Bacillus subtilis ylbN Uncharacterized protein YlbN

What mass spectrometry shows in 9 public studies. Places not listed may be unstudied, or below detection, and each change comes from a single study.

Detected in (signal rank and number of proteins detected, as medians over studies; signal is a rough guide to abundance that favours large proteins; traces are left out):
spores and germinating cells | no. 500 of 1500 (1 study)
spores | no. 660 of 1500 (2 studies, 560 to 760)
pellicle biofilm | no. 1000 of 2500 (1 study)
cultured cells | no. 860 of 1700 (5 studies, 770 to 970)

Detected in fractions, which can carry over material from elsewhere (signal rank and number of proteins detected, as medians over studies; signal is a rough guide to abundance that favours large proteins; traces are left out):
cultured cells, soluble fraction | no. 460 of 1700 (1 study)